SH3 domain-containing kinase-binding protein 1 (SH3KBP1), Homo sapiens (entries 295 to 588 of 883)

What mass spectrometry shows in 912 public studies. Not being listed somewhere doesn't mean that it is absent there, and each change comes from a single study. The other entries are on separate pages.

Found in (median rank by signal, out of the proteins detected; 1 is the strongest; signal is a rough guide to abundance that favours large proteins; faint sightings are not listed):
- EGI-1 cells — no. 1800 of 5800 (1 study)
- visceral adipose tissue — no. 1100 of 2300 (1 study)
- low-density neutrophils — no. 1400 of 3200 (1 study)
- pelvis — no. 1800 of 5400 (1 study)
- heart — no. 1300 of 3000 (2 studies, 800 to 1800)
- MOLT-16 cells — no. 1400 of 3400 (1 study)
- enteroids — no. 1900 of 6300 (1 study)
- LN-229 cells — no. 1300 of 2900 (1 study)
- PEER cells — no. 1400 of 3400 (1 study)
- transplanted colon organoids — no. 1700 of 4700 (1 study)
- ovarian clear cell carcinoma cells — no. 1900 of 6100 (1 study)
- U2OS cells — no. 2000 of 6500 (14 studies, middle half 1300 to 2300)
- left ventricle — no. 1800 of 5600 (4 studies, 1400 to 2600)
- KBM-7 cells — no. 2100 of 7500 (1 study)
- MelJuSo cells — no. 1700 of 5000 (2 studies, 1200 to 2300)
- H1792 cells — no. 1300 of 2900 (1 study)
- A549-ACE2 cells (Homo sapiens with Severe acute respiratory syndrome-related coronavirus) — no. 1900 of 5700 (1 study)
- HFF-1 cells — no. 1700 of 4700 (4 studies, 1500 to 2100)
- VCaP cells — no. 2100 of 7100 (1 study)
- HFF-1 cells (Homo sapiens with Monkeypox virus) — no. 1400 of 3000 (1 study)
- SaOS-2 cells — no. 2100 of 7000 (1 study)
- PANC-1 and stellate cell co-culture — no. 1200 of 2200 (1 study)
- triple-negative breast cancer cells — no. 1200 of 2300 (1 study)
- liver sinusoidal endothelial cells — no. 2100 of 6800 (1 study)
- NUGC-4 cells — no. 1200 of 2300 (1 study)
- motor cortex — no. 1400 of 3000 (1 study)
- microglia — no. 2200 of 7200 (1 study)
- NUGC cells — no. 1200 of 2200 (1 study)
- melanoma tumor — no. 1300 of 2700 (1 study)
- premotor cortex — no. 1600 of 3700 (1 study)
- blood platelets — no. 1600 of 3700 (2 studies, 970 to 2200)
- A549-ACE2 cells — no. 2000 of 5700 (3 studies, 1600 to 3300)
- urinary bladder — no. 1800 of 4600 (1 study)
- 3D bone model — no. 1500 of 3300 (1 study)
- MKN cells — no. 1200 of 2200 (1 study)
- HSB-2 cells — no. 1500 of 3300 (1 study)
- MCF10A cells — no. 2100 of 6300 (7 studies, 670 to 3600)
- keratinocytes — no. 1700 of 4100 (4 studies, 1000 to 3100)
- iPSC-derived astrocytes (Homo sapiens with JC polyomavirus) — no. 2300 of 7600 (1 study)
- A549 cells (Homo sapiens with Human adenovirus C serotype 5) — no. 2000 of 5600 (1 study)
- iPSC-derived cortical neurons — no. 1800 of 4600 (1 study)
- OMM2.5 cells — no. 1500 of 3400 (1 study)
- RD cells (Homo sapiens with Enterovirus A71) — no. 1400 of 2600 (1 study)
- NCI-H1650 cells — no. 1500 of 3300 (1 study)
- cerebral cortex — no. 2000 of 5500 (4 studies, 1300 to 2300)
- metastatic pancreatic ductal adenocarcinoma tumor — no. 2200 of 7000 (1 study)
- SeAx cells — no. 1600 of 3500 (1 study)
- pericytes (Homo sapiens with Severe acute respiratory syndrome coronavirus 2) — no. 2200 of 6500 (1 study)
- OECM-1 cells — no. 2200 of 6700 (1 study)
- articular chondrocytes — no. 2300 of 7200 (1 study)
- Huh7 cells (Homo sapiens with MERS coronavirus) — no. 2200 of 6900 (1 study)
- breast tumor — no. 1900 of 4900 (3 studies, 1800 to 2300)
- diffuse intrinsic pontine glioma cells — no. 1700 of 3800 (1 study)
- epidermis — no. 1200 of 1900 (1 study)
- peripheral blood AML blasts — no. 2000 of 5500 (1 study)
- hippocampus — no. 1800 of 4200 (3 studies, 1400 to 3600)
- esophagus — no. 1900 of 4600 (2 studies, 950 to 2800)
- melanoma — no. 2400 of 7300 (3 studies, 1900 to 2400)
- lung tumor — no. 1900 of 4700 (5 studies, 1400 to 2200)
- cancer-associated fibroblasts — no. 2300 of 6700 (2 studies, 880 to 3700)
- epidermis of skin equivalent — no. 1700 of 3700 (1 study)
- monocyte-derived dendritic cells — no. 1300 of 2100 (1 study)
- bronchial epithelial cells — no. 2100 of 5500 (1 study)
- KM12C cells — no. 2300 of 6800 (1 study)
- lung microvascular endothelial cells — no. 1900 of 4600 (1 study)
- fibroblasts (Homo sapiens with Human betaherpesvirus 5) — no. 2300 of 6900 (1 study)
- KM12SM cells — no. 2300 of 6700 (1 study)
- OCI cells — no. 1500 of 2900 (1 study)
- Caco-2 cells (Homo sapiens with Severe acute respiratory syndrome coronavirus 2) — no. 2000 of 5200 (3 studies, 1900 to 2500)
- skull — no. 1800 of 4200 (2 studies, 1800 to 1900)
- MIA PaCa-2 cells — no. 2300 of 6800 (5 studies, 920 to 5200)
- bone marrow leukemic blasts — no. 1300 of 2200 (1 study)
- bone marrow mesenchymal progenitor cells — no. 1700 of 3500 (1 study)
- blood outgrowth endothelial cells — no. 2600 of 8300 (1 study)
- lymphoma cell lines — no. 2700 of 9100 (1 study)
- OE33 cells — no. 1700 of 3700 (1 study)
- medulla oblongata — no. 1500 of 2900 (1 study)
- ARPE-19 cells — no. 2300 of 6600 (2 studies, 1700 to 2900)
- foreskin fibroblasts — no. 1600 of 3000 (3 studies, 1100 to 2100)
- trophoblast stem cells — no. 2100 of 5200 (2 studies, 690 to 3500)
- colorectal tumor — no. 1800 of 4000 (5 studies, 900 to 2100)
- H1688 cells — no. 1300 of 2200 (1 study)
- liver endothelial cells — no. 2700 of 8400 (1 study)
- occipital cortex — no. 1800 of 3800 (1 study)
- HUVEC — no. 2400 of 6500 (5 studies, 970 to 3900)
- nasal mucosa — no. 1800 of 4000 (1 study)
- pericytes (Homo sapiens with Human immunodeficiency virus 1 with Severe acute respiratory syndrome coronavirus 2) — no. 2400 of 6500 (1 study)
- platelets — no. 1700 of 3500 (4 studies, 970 to 2500)
- skin — no. 1900 of 4200 (6 studies, 1100 to 3000)
- BLM cells — no. 2600 of 7700 (1 study)
- PC-3 cells — no. 2400 of 6600 (8 studies, middle half 2100 to 2700)
- kidney tubulointerstitium — no. 2400 of 6800 (1 study)
- AsPC-1 cells — no. 2200 of 5300 (2 studies, 1600 to 2700)
- RPE1 cells — no. 1800 of 3800 (4 studies, 1300 to 2100)
- U251 cells — no. 2200 of 5400 (3 studies, 1900 to 2300)
- DKFZ-BT40 cells — no. 2200 of 5600 (1 study)
- urothelial tumor cells — no. 1800 of 3700 (1 study)
- PC-3 and PC-3M cells — no. 1500 of 2600 (1 study)
- SEM cells — no. 2700 of 8100 (1 study)
- SW480 and SW620 cells — no. 1800 of 3700 (1 study)
- lung endothelial cells — no. 2800 of 8500 (1 study)
- SU-DIPGXIII cells — no. 1600 of 2600 (1 study)
- colon mucosa — no. 1900 of 3700 (4 studies, 1200 to 2000)
- skin organoid epidermis — no. 2600 of 7100 (1 study)
- ABC-1 cells — no. 1800 of 3300 (1 study)
- liver metastasis — no. 2600 of 7000 (1 study)
- 143B cells — no. 2100 of 4500 (1 study)
- parietal cortex — no. 1900 of 3700 (1 study)
- kidney endothelial cells — no. 2900 of 8500 (1 study)
- acute myeloid leukemia cells — no. 2100 of 4300 (1 study)
- Caki-2 cells — no. 1800 of 3300 (1 study)
- trigeminal ganglion — no. 1500 of 2300 (1 study)
- LN-18 cells — no. 1500 of 2300 (1 study)
- MUTZ-3 cells — no. 2000 of 4200 (1 study)
- stratum corneum — no. 1900 of 3500 (1 study)
- peripheral blood leukocytes — no. 2000 of 4100 (1 study)
- gastric cancer cell lines — no. 2700 of 7500 (1 study)
- lung — no. 1800 of 3200 (6 studies, 1600 to 2500)
- monocyte-derived macrophages — no. 2400 of 5800 (5 studies, 1400 to 3200)
- adipose-derived stem cells — no. 1800 of 3100 (1 study)
- JSQ-3 cells — no. 1800 of 3300 (1 study)
- endothelial colony forming cells — no. 2900 of 8300 (1 study)
- KURAMOCHI cells — no. 2300 of 5100 (1 study)
- pancreatic tumor epithelium — no. 1800 of 3200 (1 study)
- frontal cortex — no. 2100 of 4100 (3 studies, 1600 to 2300)
- glioma stem cells — no. 2700 of 7000 (1 study)
- SK-MEL-239 cells — no. 2200 of 4700 (1 study)
- brain endothelial cells — no. 3000 of 8500 (1 study)
- MM.1S cells — no. 2500 of 5900 (7 studies, 920 to 3000)
- cerebral organoids — no. 2700 of 6800 (3 studies, 2100 to 4000)
- liver — no. 2500 of 6000 (7 studies, 1600 to 4200)
- substantia nigra — no. 2300 of 5000 (2 studies, 2000 to 2600)
- soleus muscle — no. 2200 of 4700 (2 studies, 1900 to 2600)
- Ramos cells — no. 2700 of 6600 (3 studies, 1800 to 2700)
- CD34+ bone marrow cells — no. 2100 of 4100 (1 study)
- sonicate fluid — no. 1800 of 2700 (1 study)
- iPSC-derived endothelial cells — no. 2800 of 6700 (1 study)
- circulating osteoprogenitor cells — no. 1800 of 2900 (1 study)
- MO3.13 cells — no. 1900 of 3200 (1 study)
- dorsolateral prefrontal cortex — no. 1800 of 2800 (1 study)
- cardiac endothelial cells — no. 3100 of 8400 (1 study)
- carotid atherosclerotic plaque — no. 2300 of 4400 (1 study)
- pericytes — no. 2700 of 6500 (1 study)
- temporal cortex — no. 2400 of 4800 (2 studies, 2200 to 2600)
- RPTEC/TERT1 cells — no. 2200 of 4000 (1 study)
- brain — no. 2400 of 5100 (3 studies, 2300 to 2600)
- A431/CCKBR cells — no. 2000 of 3500 (1 study)
- jejunal enteroids — no. 2800 of 6700 (1 study)
- cardiac fibroblasts — no. 2200 of 3900 (1 study)
- SK-OV-3 cells — no. 2000 of 3400 (4 studies, 750 to 2800)
- iPSC-derived astrocytes — no. 2900 of 6800 (4 studies, 2200 to 4700)
- skeletal muscle myotubes — no. 2000 of 3300 (1 study)
- placenta barrier model — no. 2900 of 7000 (1 study)
- urothelial tumoroids — no. 2200 of 3800 (1 study)
- WI-38 cells — no. 1800 of 2500 (1 study)
- kidney tubules — no. 2500 of 5000 (1 study)
- sputum — no. 1800 of 2600 (1 study)
- aortic valve — no. 2200 of 3800 (1 study)
- placental villi — no. 2000 of 3200 (1 study)
- fibroblastic foci — no. 1800 of 2700 (1 study)
- CaOV3 cells — no. 2500 of 5000 (1 study)
- NCI-H292 cells — no. 2800 of 6000 (1 study)
- pelvis bone marrow — no. 2700 of 5500 (1 study)
- LNCaP AI cells — no. 2900 of 6700 (1 study)
- DAOY cells — no. 2800 of 5900 (2 studies, 2300 to 3300)
- A431 cells — no. 3200 of 8000 (2 studies, 2500 to 3900)
- placental villi (Homo sapiens with Zika virus) — no. 2000 of 3200 (1 study)
- stem cell-derived islets — no. 2500 of 4700 (1 study)
- QH cells — no. 2100 of 3500 (1 study)
- glioblastoma tumor — no. 2000 of 3100 (1 study)
- brown adipocytes — no. 2000 of 3100 (1 study)
- ileum — no. 2200 of 3500 (1 study)
- KG-1 cells — no. 2800 of 6000 (1 study)
- H4 cells — no. 2600 of 5100 (1 study)
- skeletal muscle — no. 2100 of 3200 (3 studies, 1400 to 2600)
- ovarian tumor — no. 3100 of 7300 (3 studies, 2500 to 3200)
- middle temporal gyrus — no. 2100 of 3200 (1 study)
- DLD-1 cells — no. 2500 of 4600 (7 studies, 1300 to 4000)
- IMR-90 cells — no. 3200 of 7500 (1 study)
- temporal lobe — no. 2300 of 3800 (1 study)
- HLE-B3 cells — no. 2600 of 4600 (1 study)
- sensorimotor cortex — no. 2200 of 3200 (1 study)
- BT-20 cells — no. 3400 of 8100 (1 study)
- WPMY-1 cells — no. 2100 of 3100 (1 study)
- skull bone marrow — no. 2500 of 4300 (1 study)
- hippocampal graft (Homo sapiens with Mus musculus) — no. 3400 of 7600 (1 study)
- head and neck squamous cell carcinoma tumor — no. 3700 of 9200 (1 study)
- HMEC-1 cells — no. 2200 of 3300 (1 study)
- DKFZ-BT66 cells — no. 2900 of 5700 (1 study)
- high-grade glioma — no. 2600 of 4600 (1 study)
- OPM-2 cells — no. 3500 of 8100 (1 study)
- BT-474 cells — no. 3300 of 7300 (2 studies, 1700 to 4900)
- SK-N-BE(2) cells — no. 3400 of 7600 (1 study)
- brain microvascular endothelial cells — no. 2800 of 5300 (3 studies, 2500 to 3000)
- A1847 cells — no. 2600 of 4400 (1 study)
- cultured adipocytes — no. 3000 of 6000 (1 study)
- Caco-2 cells — no. 3300 of 7100 (2 studies, 2000 to 4600)
- kidney cortex — no. 2400 of 3600 (2 studies, 520 to 4200)
- patient-derived tumoroids — no. 3200 of 6600 (1 study)
- iPSC-derived neuronal cells — no. 3500 of 7600 (1 study)
- AC16 cells — no. 3200 of 6500 (2 studies)
- JeKo-1 cells — no. 3000 of 5500 (1 study)
- femoral artery — no. 2400 of 3600 (1 study)
- endothelial cells — no. 2700 of 4300 (1 study)
- OVCAR-8 cells — no. 3200 of 6300 (2 studies, 3200 to 3300)
- LX-2 cells — no. 3500 of 7300 (2 studies)
- prostate cancer cells — no. 3100 of 5800 (2 studies, 950 to 5300)
- pancreatic cancer cells — no. 3500 of 7000 (2 studies, 1700 to 5200)
- colorectal adenoma — no. 3000 of 5200 (2 studies, 2900 to 3100)
- aortic endothelial cells — no. 3900 of 8600 (1 study)
- Hep3B2.1-7 cells — no. 3400 of 6600 (1 study)
- perirhinal cortex — no. 2900 of 4900 (1 study)
- aortic smooth muscle cells — no. 3000 of 5300 (1 study)
- pancreatic stroma — no. 3100 of 5300 (1 study)
- rectal cancer — no. 2700 of 4000 (1 study)
- blastocyst — no. 3200 of 5800 (1 study)
- KMS-34 cells — no. 2900 of 4700 (1 study)
- CD4+ CAR-T cells — no. 3000 of 5100 (1 study)
- HepG2 cells — no. 3800 of 7800 (11 studies, middle half 3300 to 4200)
- brain organoids (Homo sapiens with Oropouche virus) — no. 3100 of 5200 (1 study)
- cultured cancer cells — no. 3900 of 8300 (1 study)
- UT-7 cells — no. 3300 of 5900 (1 study)
- OVSAHO cells — no. 3000 of 5000 (1 study)
- RH36 cells — no. 2800 of 4300 (1 study)
- kidney — no. 3500 of 6400 (1 study)
- MCF-7 cells — no. 3800 of 7600 (12 studies, middle half 2400 to 4400)
- NCI-H2030 cells — no. 3500 of 6500 (2 studies, 2700 to 4400)
- exocrine pancreas parenchyma — no. 3400 of 5900 (1 study)
- NB1 cells — no. 4100 of 8300 (2 studies, 3900 to 4300)
- vertebra bone marrow — no. 3300 of 5400 (1 study)
- SCaBER cells — no. 3300 of 5400 (1 study)
- thoracic aorta — no. 3700 of 6800 (1 study)
- NT2-D1 cells — no. 3200 of 5000 (1 study)
- embryonic stem cells — no. 4300 of 9000 (3 studies, 2300 to 4500)
- HEK293A cells — no. 3000 of 4400 (1 study)
- myocardium — no. 3500 of 6000 (1 study)
- QBI-293 cells — no. 3800 of 7000 (1 study)
- SET-2 cells — no. 3500 of 5900 (1 study)
- pancreatic islets — no. 3800 of 6900 (1 study)
- entorhinal cortex — no. 3200 of 4800 (1 study)
- HEK293T cells — no. 4100 of 7700 (10 studies, middle half 3800 to 4700)
- IGROV1 cells — no. 3300 of 5200 (1 study)
- pancreatic neuroendocrine neoplasm — no. 3900 of 7000 (1 study)
- embryoid bodies — no. 4000 of 7200 (1 study)
- iPSC-derived cardiomyocytes — no. 4400 of 8800 (2 studies, 3400 to 5400)
- KCNR cells — no. 4400 of 8700 (1 study)
- adrenal gland — no. 3900 of 6900 (2 studies, 3800 to 4100)
- iPSC-derived neural cells — no. 4300 of 8300 (1 study)
- iPSC-derived neurons — no. 4200 of 7600 (2 studies, 3900 to 4500)
- interventricular septum — no. 3600 of 5400 (1 study)
- tumor pericytes — no. 3700 of 5600 (1 study)
- valve interstitial cells — no. 4300 of 7600 (1 study)
- pluripotent stem cells — no. 3700 of 5600 (1 study)
- Ishikawa cells — no. 4100 of 6800 (1 study)
- induced pluripotent stem cells — no. 4700 of 8800 (4 studies, 4300 to 5000)
- HEK293 cells — no. 4500 of 8200 (14 studies, middle half 3100 to 5200)
- LS174T cells — no. 3900 of 6000 (1 study)
- Ewing sarcoma cells — no. 4300 of 7300 (1 study)
- LNCaP cells — no. 3900 of 6000 (1 study)
- RKO cells — no. 4300 of 7300 (1 study)
- jejunal enterocytes — no. 4100 of 6200 (1 study)
- Ewing sarcoma xenograft tumors (Homo sapiens with Mus musculus) — no. 3900 of 5600 (1 study)
- D283 Med cells — no. 5100 of 9600 (1 study)
- pancreas — no. 4100 of 6200 (1 study)
- iPSC-derived cardiac cells — no. 4300 of 6800 (1 study)
- jejunal mucosa — no. 4200 of 6400 (1 study)
- granulosa cells — no. 4000 of 5700 (1 study)
- K562 cells — no. 4800 of 8200 (2 studies, 4300 to 5300)
- choroid plexus organoids — no. 4200 of 6300 (1 study)
- cortical organoids — no. 4200 of 6100 (1 study)
- medulloblastoma — no. 4700 of 7700 (2 studies, 4300 to 5100)
- umbilical vein endothelial cells — no. 4400 of 6500 (1 study)
- A2780 cells — no. 4700 of 7300 (1 study)
- HAP1 cells — no. 4800 of 7600 (5 studies, 2400 to 5600)
- hESC-derived organoids — no. 4700 of 7200 (1 study)
- SH-SY5Y cells — no. 5300 of 9000 (4 studies, 2300 to 5700)
- KYSE-270 cells — no. 5200 of 8300 (1 study)
- SW1463 cells — no. 5300 of 8600 (1 study)
- medulloblastoma tumor — no. 5200 of 8300 (1 study)
- NCI-H660 cells — no. 5600 of 9500 (1 study)
- lentoid bodies — no. 5500 of 8700 (1 study)
- MCF7 and T47D cells — no. 5100 of 7400 (1 study)
- MAST109 cells — no. 5600 of 8700 (1 study)
- HEK293 Flp-In cells — no. 5500 of 8400 (1 study)
- iPSC-derived dopaminergic neurons — no. 5900 of 8800 (1 study)
- Flp-In T-REx 293 cells — no. 5800 of 8300 (1 study)
- T-REx-293 cells — no. 6100 of 8900 (1 study)
- Mast97 cells — no. 6000 of 8700 (1 study)

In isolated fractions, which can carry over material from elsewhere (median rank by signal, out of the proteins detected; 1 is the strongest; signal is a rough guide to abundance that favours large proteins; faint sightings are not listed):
- MOLM-14 cells, extracellular vesicles — no. 92 of 2800 (1 study)
- HEK293T cells, extracellular vesicles — no. 630 of 4200 (1 study)
- MDA-MB-231 cells, mitochondria — no. 460 of 2100 (1 study)
- fibroblasts, organelles (Homo sapiens with Murine respirovirus) — no. 880 of 6700 (1 study)
- iPSC-derived cardiac fibroblast matrix, decellularized extracellular matrix — no. 840 of 5700 (1 study)
- fibroblasts, organelles — no. 1000 of 6700 (1 study)